LYP6 (LysM domain-containing GPI-anchored protein LYP6) in Oryza sativa

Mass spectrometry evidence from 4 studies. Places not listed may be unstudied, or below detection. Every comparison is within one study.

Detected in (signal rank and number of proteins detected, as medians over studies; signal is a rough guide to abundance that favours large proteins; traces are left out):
- seed: rank 1600 of 6000 (1 study)
- leaf: rank 1300 of 2900 (3 studies, 930 to 3200)
- leaf (Oryza sativa with Magnaporthe oryzae): rank 1100 of 1600 (1 study)

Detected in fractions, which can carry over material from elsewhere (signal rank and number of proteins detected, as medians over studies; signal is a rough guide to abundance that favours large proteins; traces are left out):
- shoot, extracellular vesicles (Oryza sativa with Rhizoctonia solani): rank 790 of 3300 (1 study)
- shoot, extracellular vesicles: rank 980 of 3900 (1 study)

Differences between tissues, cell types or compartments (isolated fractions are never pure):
- seed vs leaf, in Oryza sativa: 2.5x higher (n=3)